== ZFPL1 (Zinc finger protein-like 1), Sus scrofa ==

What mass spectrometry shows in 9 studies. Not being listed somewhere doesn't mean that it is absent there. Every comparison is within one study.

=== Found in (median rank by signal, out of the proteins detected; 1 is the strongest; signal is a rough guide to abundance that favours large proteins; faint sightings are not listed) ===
  lung	rank 630 of 920 (1 study)
  liver	rank 2000 of 5600 (1 study)
  pancreas	rank 2500 of 6500 (2 studies, 2400 to 2700)
  pituitary gland	rank 2900 of 6400 (1 study)
  pancreatic ductal organoids	rank 4400 of 8300 (1 study)
  endometrium	rank 3500 of 5100 (1 study)
  anterior pituitary cells	rank 4300 of 6400 (1 study)

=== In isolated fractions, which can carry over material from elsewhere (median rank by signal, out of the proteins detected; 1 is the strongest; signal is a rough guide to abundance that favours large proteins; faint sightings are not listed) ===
  gastric parietal cells, stimulation-associated vesicles	rank 460 of 2400 (1 study)